# Kinase engagement by 100 nM dasatinib in human MV4-11 leukaemia cells, measured by probe competition

Living MV4-11 acute myeloid leukaemia cells were pretreated with dasatinib or vehicle. They were then exposed to a cocktail of three covalent probes (XO44, ALX005, ALX011) that react with a conserved lysine in the ATP pocket of many kinases. Probe-labelled proteins were clicked to biotin, enriched on streptavidin and quantified. Dasatinib is an ATP-competitive inhibitor of ABL and SRC-family kinases, so a kinase it occupies inside the cell is shielded from the probe and is recovered less.

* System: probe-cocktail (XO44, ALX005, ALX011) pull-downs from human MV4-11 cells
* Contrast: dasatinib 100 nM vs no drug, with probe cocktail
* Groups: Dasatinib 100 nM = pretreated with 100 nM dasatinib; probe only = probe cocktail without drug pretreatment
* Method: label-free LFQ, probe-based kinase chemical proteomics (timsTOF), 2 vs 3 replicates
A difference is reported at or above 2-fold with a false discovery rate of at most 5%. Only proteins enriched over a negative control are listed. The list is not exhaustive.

Of 190 proteins compared, none was higher and 4 lower in “Dasatinib 100 nM” than in “probe only”.

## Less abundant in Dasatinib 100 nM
* ABL2 | 15×, 2/2 agree
* FYN | 15×, 2/2 agree
* EPHB4 | 6.9×, 2/2 agree
* LCK | 4.1×, 2/2 agree

The four kinases listed are all established dasatinib targets: the ABL-family kinase ABL2, the SRC-family kinases FYN and LCK, and the ephrin receptor EPHB4. A lower signal here means the drug occupied the kinase's ATP site, not that the cell holds less of the protein.